MAGEC2 (Melanoma-associated antigen C2) in Homo sapiens

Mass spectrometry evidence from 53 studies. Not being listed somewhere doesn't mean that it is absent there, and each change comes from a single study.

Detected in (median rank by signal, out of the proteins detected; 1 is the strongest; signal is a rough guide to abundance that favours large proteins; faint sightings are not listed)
A375R cells — no. 880 of 5600 (1 study)
SK-MEL-2 cells — no. 1000 of 6600 (1 study)
NCI-H838 cells — no. 1100 of 3100 (1 study)
Hs 578T cells — no. 1500 of 5500 (1 study)
MelJuSo cells — no. 1500 of 5000 (2 studies, 1000 to 1900)
A375 cells — no. 1900 of 6100 (9 studies, middle half 1700 to 2600)
H460 cells — no. 2000 of 6500 (1 study)
SUM159PT cells — no. 1900 of 5600 (4 studies, 550 to 2800)
UM-UC-3 cells — no. 2000 of 4100 (2 studies, 1700 to 2300)
SaOS-2 cells — no. 2300 of 5400 (2 studies, 2000 to 2700)
K562 cells — no. 3000 of 6500 (16 studies, middle half 2000 to 3600)
TT cells — no. 3500 of 8100 (1 study)
pancreatic stellate cells — no. 2700 of 4200 (1 study)
testis — no. 3200 of 5700 (1 study)
H4 cells — no. 3200 of 5100 (1 study)
K029A cells — no. 3700 of 6300 (1 study)
giant cell tumor of bone cells — no. 4100 of 7000 (1 study)
LNCaP cells — no. 4300 of 7700 (2 studies, 3000 to 5500)
LPS141 cells — no. 4400 of 8200 (1 study)
MDA-MB-231 cells — no. 4000 of 6500 (2 studies, 3500 to 4400)
HCT116 cells — no. 5100 of 9000 (1 study)
NCI-H660 cells — no. 5900 of 9500 (1 study)
HT-1080 cells — no. 6000 of 8900 (1 study)
SW480 cells — no. 6000 of 8500 (1 study)

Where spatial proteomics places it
nucleus — NCI-H1568 cells

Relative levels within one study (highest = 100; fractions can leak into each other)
MDA-MB-157 cells 100, SUM149PT cells 16, MCF7 cells 14, HCC1419 cells 13, down to BT-20 cells 7
RPMI-7951 cells 100, A375 cells 88, SK-MEL-3 cells 3, G-361 cells 1, down to SH-4 cells 1
TT cells 100, SU.86.86 cells 2
HLF cells 100, Huh7 cells 4, PLC/PRF/5 cells 1
SK-MEL-2 cells 100, K562 cells 17, LPS141 cells 6
K562 cells 100

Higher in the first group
BRAF-inhibitor-resistant A375R vs parental A375, both DMSO-treated — BRAF-inhibitor-resistant human A375R melanoma cells selected with PLX4032 vs human A375 melanoma cells — 1.6× (n=4)
LNCaP prostate cancer cells vs benign RWPE-1 cells, both in MEM — human LNCaP prostate cancer cells vs human RWPE-1 benign prostate epithelial cells — quantified only in LNCaP (n=3)

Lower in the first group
CR-1-31-B (10 nM, 36 h) vs DMSO — human A375 melanoma cells — 2.1× (n=4)
CR-1-31-B (10 nM, 36 h) vs DMSO — BRAF-inhibitor-resistant human A375R melanoma cells selected with PLX4032 — 1.8× (n=4)
STM METTL3 inhibitor vs DMSO — cultured human cells — 1.5× (n=4)
compound T (48 h) vs DMSO — human LNCaP cells — quantified only in LNCaP DMSO (n=3)